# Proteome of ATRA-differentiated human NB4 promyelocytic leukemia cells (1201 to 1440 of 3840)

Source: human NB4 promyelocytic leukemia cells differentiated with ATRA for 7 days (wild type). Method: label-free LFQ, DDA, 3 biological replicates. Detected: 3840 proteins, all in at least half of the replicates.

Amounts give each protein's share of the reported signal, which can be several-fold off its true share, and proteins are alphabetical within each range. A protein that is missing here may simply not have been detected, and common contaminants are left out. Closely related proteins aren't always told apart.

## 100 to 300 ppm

| Gene | Accession | Description |
| --- | --- | --- |
| ACSL5 | Q9ULC5 | Long-chain-fatty-acid--CoA ligase 5 |
| AIMP2 | Q13155 | Aminoacyl tRNA synthase complex-interacting multifunctional protein 2 |
| AKR1A1 | P14550 | Aldo-keto reductase family 1 member A1 |
| ALDH9A1 | P49189 | 4-trimethylaminobutyraldehyde dehydrogenase |
| AMPD2 | Q01433 | AMP deaminase 2 |
| AP1G1 | O43747 | AP-1 complex subunit gamma-1 |
| ATG3 | Q9NT62 | Ubiquitin-like-conjugating enzyme ATG3 |
| BAG6 | P46379 | Large proline-rich protein BAG6 |
| BRIX1 | Q8TDN6 | Ribosome biogenesis protein BRX1 homolog |
| CBL | P22681 | E3 ubiquitin-protein ligase CBL |
| CCDC88B | A6NC98 | Coiled-coil domain-containing protein 88B |
| CD2AP | Q9Y5K6 | CD2-associated protein |
| CD63 | P08962 | CD63 antigen |
| CDK5 | Q00535 | Cyclin-dependent kinase 5 |
| CHERP | Q8IWX8 | Calcium homeostasis endoplasmic reticulum protein |
| CISD2 | Q8N5K1 | CDGSH iron-sulfur domain-containing protein 2 |
| CKAP5 | Q14008 | Cytoskeleton-associated protein 5 |
| CNPY2 | Q9Y2B0 | Protein canopy homolog 2 |
| COPS5 | Q92905 | COP9 signalosome complex subunit 5 |
| CPSF7 | Q8N684 | Cleavage and polyadenylation specificity factor subunit 7 |
| CRYZ | Q08257 | Quinone oxidoreductase |
| CYRIA | Q9H0Q0 | CYFIP-related Rac1 interactor A |
| DCPS | Q96C86 | m7GpppX diphosphatase |
| DDX42 | Q86XP3 | ATP-dependent RNA helicase DDX42 |
| DDX60 | Q8IY21 | Probable ATP-dependent RNA helicase DDX60 |
| DECR1 | Q16698 | 2,4-dienoyl-CoA reductase [(3E)-enoyl-CoA-producing], mitochondrial |
| DHRS9 | Q9BPW9 | Dehydrogenase/reductase SDR family member 9 |
| DIABLO | Q9NR28 | Diablo IAP-binding mitochondrial protein |
| DNAJC3 | Q13217 | DnaJ homolog subfamily C member 3 |
| DPY30 | Q9C005 | Protein dpy-30 homolog |
| DRG1 | Q9Y295 | Developmentally-regulated GTP-binding protein 1 |
| FAM50A | Q14320 | Protein FAM50A |
| FAM98B | Q52LJ0 | Protein FAM98B |
| FDFT1 | P37268 | Squalene synthase |
| FLOT1 | O75955 | Flotillin-1 |
| GFM1 | Q96RP9 | Elongation factor G, mitochondrial |
| GRHPR | Q9UBQ7 | Glyoxylate reductase/hydroxypyruvate reductase |
| HIBCH | Q6NVY1 | 3-hydroxyisobutyryl-CoA hydrolase, mitochondrial |
| HMGB3 | O15347 | High mobility group protein B3 |
| IFIT5 | Q13325 | Interferon-induced protein with tetratricopeptide repeats 5 |
| IL16 | Q14005 | Pro-interleukin-16 |
| IPO4 | Q8TEX9 | Importin-4 |
| KIAA0513 | O60268 | Uncharacterized protein KIAA0513 |
| KPNA4 | O00629 | Importin subunit alpha-3 |
| LAMTOR3 | Q9UHA4 | Ragulator complex protein LAMTOR3 |
| LIG3 | P49916 | DNA ligase 3 |
| LYPLA1 | O75608 | Acyl-protein thioesterase 1 |
| MCCC2 | Q9HCC0 | Methylcrotonoyl-CoA carboxylase beta chain, mitochondrial |
| MESD | Q14696 | LRP chaperone MESD |
| MPP1 | Q00013 | 55 kDa erythrocyte membrane protein |
| MPST | P25325 | 3-mercaptopyruvate sulfurtransferase |
| MSH2 | P43246 | DNA mismatch repair protein Msh2 |
| MSH6 | P52701 | DNA mismatch repair protein Msh6 |
| MTA2 | O94776 | Metastasis-associated protein MTA2 |
| MVK | Q03426 | Mevalonate kinase |
| NCEH1 | Q6PIU2 | Neutral cholesterol ester hydrolase 1 |
| NDUFA4 | O00483 | Cytochrome c oxidase subunit NDUFA4 |
| NEK9 | Q8TD19 | Serine/threonine-protein kinase Nek9 |
| NPC2 | P61916 | NPC intracellular cholesterol transporter 2 |
| NPLOC4 | Q8TAT6 | Nuclear protein localization protein 4 homolog |
| NRBP1 | Q9UHY1 | Nuclear receptor-binding protein |
| NSFL1C | Q9UNZ2 | NSFL1 cofactor p47 |
| NUP133 | Q8WUM0 | Nuclear pore complex protein Nup133 |
| NUP50 | Q9UKX7 | Nuclear pore complex protein Nup50 |
| OCIAD1 | Q9NX40 | OCIA domain-containing protein 1 |
| OGT | O15294 | UDP-N-acetylglucosamine--peptide N-acetylglucosaminyltransferase 110 kDa subunit |
| OSBP | P22059 | Oxysterol-binding protein 1 |
| PAFAH1B3 | Q15102 | Platelet-activating factor acetylhydrolase IB subunit alpha1 |
| PCK2 | Q16822 | Phosphoenolpyruvate carboxykinase [GTP], mitochondrial |
| PDAP1 | Q13442 | 28 kDa heat- and acid-stable phosphoprotein |
| PFDN1 | O60925 | Prefoldin subunit 1 |
| PFDN2 | Q9UHV9 | Prefoldin subunit 2 |
| PLIN2 | Q99541 | Perilipin-2 |
| PREP | P48147 | Prolyl endopeptidase |
| PRKAA1 | Q13131 | 5'-AMP-activated protein kinase catalytic subunit alpha-1 |
| PRMT5 | O14744 | Protein arginine N-methyltransferase 5 |
| PRPF3 | O43395 | U4/U6 small nuclear ribonucleoprotein Prp3 |
| PRPF31 | Q8WWY3 | U4/U6 small nuclear ribonucleoprotein Prp31 |
| PSMB3 | P49720 | Proteasome subunit beta type-3 |
| PSMD8 | P48556 | 26S proteasome non-ATPase regulatory subunit 8 |
| PTPN12 | Q05209 | Tyrosine-protein phosphatase non-receptor type 12 |
| PUM3 | Q15397 | Pumilio homolog 3 |
| PUS1 | Q9Y606 | Pseudouridylate synthase 1 homolog |
| QDPR | P09417 | Dihydropteridine reductase |
| RAB1A | P62820 | Ras-related protein Rab-1A |
| RAB21 | Q9UL25 | Ras-related protein Rab-21 |
| RALB | P11234 | Ras-related protein Ral-B |
| RBM25 | P49756 | RNA-binding protein 25 |
| RBMX | P38159 | RNA-binding motif protein, X chromosome |
| RPL31 | P62899 | Large ribosomal subunit protein eL31 |
| RPS24 | P62847 | Small ribosomal subunit protein eS24 |
| RTRAF | Q9Y224 | RNA transcription, translation and transport factor protein |
| SACM1L | Q9NTJ5 | Phosphatidylinositol-3-phosphatase SAC1 |
| SAMD9L | Q8IVG5 | Sterile alpha motif domain-containing protein 9-like |
| SAMSN1 | Q9NSI8 | SAM domain-containing protein SAMSN-1 |
| SEC22B | O75396 | Vesicle-trafficking protein SEC22b |
| SEC23A | Q15436 | Protein transport protein Sec23A |
| SEC24C | P53992 | Protein transport protein Sec24C |
| SEC31A | O94979 | Protein transport protein Sec31A |
| SEPTIN6 | Q14141 | Septin-6 |
| SHFL | Q9NUL5 | Shiftless antiviral inhibitor of ribosomal frameshifting protein |
| SLC16A3 | O15427 | Monocarboxylate transporter 4 |
| SLC25A1 | P53007 | Tricarboxylate transport protein, mitochondrial |
| SLFN5 | Q08AF3 | Schlafen family member 5 |
| SNRNP40 | Q96DI7 | U5 small nuclear ribonucleoprotein 40 kDa protein |
| SNRPA | P09012 | U1 small nuclear ribonucleoprotein A |
| SNX18 | Q96RF0 | Sorting nexin-18 |
| SORD | Q00796 | Sorbitol dehydrogenase |
| SP100 | P23497 | Nuclear autoantigen Sp-100 |
| SPCS3 | P61009 | Signal peptidase complex subunit 3 |
| SRGN | P10124 | Serglycin |
| SRRM1 | Q8IYB3 | Serine/arginine repetitive matrix protein 1 |
| SRSF11 | Q05519 | Serine/arginine-rich splicing factor 11 |
| STIM1 | Q13586 | Stromal interaction molecule 1 |
| STOM | P27105 | Stomatin |
| TAOK3 | Q9H2K8 | Serine/threonine-protein kinase TAO3 |
| TAPBP | O15533 | Tapasin |
| TKFC | Q3LXA3 | Triokinase/FMN cyclase |
| TOM1 | O60784 | Target of Myb1 membrane trafficking protein |
| TOMM22 | Q9NS69 | Mitochondrial import receptor subunit TOM22 homolog |
| TXNDC17 | Q9BRA2 | Thioredoxin domain-containing protein 17 |
| UBA7 | P41226 | Ubiquitin-like modifier-activating enzyme 7 |
| VRK1 | Q99986 | Serine/threonine-protein kinase VRK1 |
| XPOT | O43592 | Exportin-T |

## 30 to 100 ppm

| Symbol | Protein id | Description |
| --- | --- | --- |
| ABCF2 | Q9UG63 | ATP-binding cassette sub-family F member 2 |
| ALDH16A1 | Q8IZ83 | Aldehyde dehydrogenase family 16 member A1 |
| AP3B1 | O00203 | AP-3 complex subunit beta-1 |
| ARHGAP15 | Q53QZ3 | Rho GTPase-activating protein 15 |
| ARL6IP5 | O75915 | PRA1 family protein 3 |
| ARSB | P15848 | Arylsulfatase B |
| ASH2L | Q9UBL3 | Set1/Ash2 histone methyltransferase complex subunit ASH2 |
| ATP1B3 | P54709 | Sodium/potassium-transporting ATPase subunit beta-3 |
| ATP5MF | P56134 | ATP synthase F(0) complex subunit f, mitochondrial |
| BPI | P17213 | Bactericidal permeability-increasing protein |
| CAPZB | B1AK88 | F-actin-capping protein subunit beta |
| CBR1 | P16152 | Carbonyl reductase [NADPH] 1 |
| CCDC47 | Q96A33 | PAT complex subunit CCDC47 |
| CDK11B/CDK11A | P21127 | Cyclin-dependent kinase 11B |
| CLINT1 | Q14677 | Clathrin interactor 1 |
| CLTA | P09496 | Clathrin light chain A |
| CMTR1 | Q8N1G2 | Cap-specific mRNA (nucleoside-2'-O-)-methyltransferase 1 |
| CNN2 | Q99439 | Calponin-2 |
| COMMD9 | Q9P000 | COMM domain-containing protein 9 |
| COPS6 | Q7L5N1 | COP9 signalosome complex subunit 6 |
| CR1 | P17927 | Complement receptor type 1 |
| CRLF3 | Q8IUI8 | Cytokine receptor-like factor 3 |
| CSDE1 | O75534 | Cold shock domain-containing protein E1 |
| CTCF | P49711 | Transcriptional repressor CTCF |
| CUL3 | Q13618 | Cullin-3 |
| CYB5B | O43169 | Cytochrome b5 type B |
| CZIB | Q9NWV4 | CXXC motif containing zinc binding protein |
| DEFA3/DEFA1 | P59666 | Neutrophil defensin 3 |
| DENR | O43583 | Density-regulated protein |
| DIS3 | Q9Y2L1 | Exosome complex exonuclease RRP44 |
| DNAJB1 | P25685 | DnaJ homolog subfamily B member 1 |
| DYNC1LI1 | Q9Y6G9 | Cytoplasmic dynein 1 light intermediate chain 1 |
| EIF1 | P41567 | Eukaryotic translation initiation factor 1 |
| EIF4A2 | Q14240 | Eukaryotic initiation factor 4A-II |
| ELAC2 | Q9BQ52 | Zinc phosphodiesterase ELAC protein 2 |
| ERLIN2 | O94905 | Erlin-2 |
| EVI2B | P34910 | Protein EVI2B |
| FKBP15 | Q5T1M5 | FK506-binding protein 15 |
| GALK1 | P51570 | Galactokinase |
| GLB1 | P16278 | Beta-galactosidase |
| GLOD4 | Q9HC38 | Glyoxalase domain-containing protein 4 |
| GNL1 | P36915 | Guanine nucleotide-binding protein-like 1 |
| GPS1 | Q13098 | COP9 signalosome complex subunit 1 |
| GRIPAP1 | Q4V328 | GRIP1-associated protein 1 |
| GSPT1 | P15170 | Eukaryotic peptide chain release factor GTP-binding subunit ERF3A |
| GTPBP1 | O00178 | GTP-binding protein 1 |
| HSD17B12 | Q53GQ0 | Very-long-chain 3-oxoacyl-CoA reductase |
| IK | Q13123 | Protein Red |
| IMPDH1 | P20839 | Inosine-5'-monophosphate dehydrogenase 1 |
| ITGAX | P20702 | Integrin alpha-X |
| KDM1A | O60341 | Lysine-specific histone demethylase 1A |
| LGALS3 | P17931 | Galectin-3 |
| LYAR | Q9NX58 | Cell growth-regulating nucleolar protein |
| MAP2K3 | P46734 | Dual specificity mitogen-activated protein kinase kinase 3 |
| MAPRE2 | Q15555 | Microtubule-associated protein RP/EB family member 2 |
| MCFD2 | Q8NI22 | Multiple coagulation factor deficiency protein 2 |
| MRPL15 | Q9P015 | Large ribosomal subunit protein uL15m |
| MSRA | Q9UJ68 | Mitochondrial peptide methionine sulfoxide reductase |
| MX2 | P20592 | Interferon-induced GTP-binding protein Mx2 |
| NAA15 | Q9BXJ9 | N-alpha-acetyltransferase 15, NatA auxiliary subunit |
| NADK | O95544 | NAD kinase |
| NDUFA10 | O95299 | NADH dehydrogenase [ubiquinone] 1 alpha subcomplex subunit 10, mitochondrial |
| NDUFB9 | Q9Y6M9 | NADH dehydrogenase [ubiquinone] 1 beta subcomplex subunit 9 |
| NDUFV2 | P19404 | NADH dehydrogenase [ubiquinone] flavoprotein 2, mitochondrial |
| NELFB | Q8WX92 | Negative elongation factor B |
| NIPSNAP3A | Q9UFN0 | Protein NipSnap homolog 3A |
| NPC1 | O15118 | NPC intracellular cholesterol transporter 1 |
| NT5C3A | Q9H0P0 | Cytosolic 5'-nucleotidase 3A |
| NUP98 | P52948 | Nuclear pore complex protein Nup98-Nup96 |
| OASL | Q15646 | 2'-5'-oligoadenylate synthase-like protein |
| OSBPL8 | Q9BZF1 | Oxysterol-binding protein-related protein 8 |
| PABPC4 | Q13310 | Polyadenylate-binding protein 4 |
| PCYOX1 | Q9UHG3 | Prenylcysteine oxidase 1 |
| PICALM | Q13492 | Phosphatidylinositol-binding clathrin assembly protein |
| PLPBP | O94903 | Pyridoxal phosphate homeostasis protein |
| PNPO | Q9NVS9 | Pyridoxine-5'-phosphate oxidase |
| PPA2 | Q9H2U2 | Inorganic pyrophosphatase 2, mitochondrial |
| PPIH | O43447 | Peptidyl-prolyl cis-trans isomerase H |
| PPIL1 | Q9Y3C6 | Peptidyl-prolyl cis-trans isomerase-like 1 |
| PPP1R12A | O14974 | Protein phosphatase 1 regulatory subunit 12A |
| PSMD9 | O00233 | 26S proteasome non-ATPase regulatory subunit 9 |
| PSMF1 | Q92530 | Proteasome inhibitor PI31 subunit |
| PTK2B | Q14289 | Protein-tyrosine kinase 2-beta |
| PTMA | P06454 | Prothymosin alpha |
| PUF60 | Q9UHX1 | Poly(U)-binding-splicing factor PUF60 |
| RAB8A | P61006 | Ras-related protein Rab-8A |
| RPIA | P49247 | Ribose-5-phosphate isomerase |
| RRS1 | Q15050 | Ribosome biogenesis regulatory protein homolog |
| SEC63 | Q9UGP8 | Translocation protein SEC63 homolog |
| SEPTIN9 | Q9UHD8 | Septin-9 |
| SLC12A9 | Q9BXP2 | Solute carrier family 12 member 9 |
| SLC25A12 | O75746 | Electrogenic aspartate/glutamate antiporter SLC25A12, mitochondrial |
| SLTM | Q9NWH9 | SAFB-like transcription modulator |
| SMAP | O00193 | Small acidic protein |
| SMARCD2 | Q92925 | SWI/SNF-related matrix-associated actin-dependent regulator of chromatin subfamily D member 2 |
| SMARCE1 | Q969G3 | SWI/SNF-related matrix-associated actin-dependent regulator of chromatin subfamily E member 1 |
| SMC2 | O95347 | Structural maintenance of chromosomes protein 2 |
| SNRPG/SNRPGP15 | P62308 | Small nuclear ribonucleoprotein G |
| SNX1 | Q13596 | Sorting nexin-1 |
| SPECC1 | Q5M775 | Cytospin-B |
| SRSF6 | Q13247 | Serine/arginine-rich splicing factor 6 |
| STX12 | Q86Y82 | Syntaxin-12 |
| TAX1BP1 | Q86VP1 | Tax1-binding protein 1 |
| TESC | Q96BS2 | Calcineurin B homologous protein 3 |
| TIPRL | O75663 | TIP41-like protein |
| TM9SF2 | Q99805 | Transmembrane 9 superfamily member 2 |
| TMED2 | Q15363 | Transmembrane emp24 domain-containing protein 2 |
| TNFAIP8L2 | Q6P589 | Tumor necrosis factor alpha-induced protein 8-like protein 2 |
| TOR1A | O14656 | Torsin-1A |
| TRA2B | P62995 | Transformer-2 protein homolog beta |
| UQCRFS1/UQCRFS1P1 | P47985 | Cytochrome b-c1 complex subunit Rieske, mitochondrial |
| USO1 | O60763 | General vesicular transport factor p115 |
| VAV1 | P15498 | Proto-oncogene vav |
| VPS4A | Q9UN37 | Vacuolar protein sorting-associated protein 4A |
| XPO7 | Q9UIA9 | Exportin-7 |
| ZNF207 | O43670 | BUB3-interacting and GLEBS motif-containing protein ZNF207 |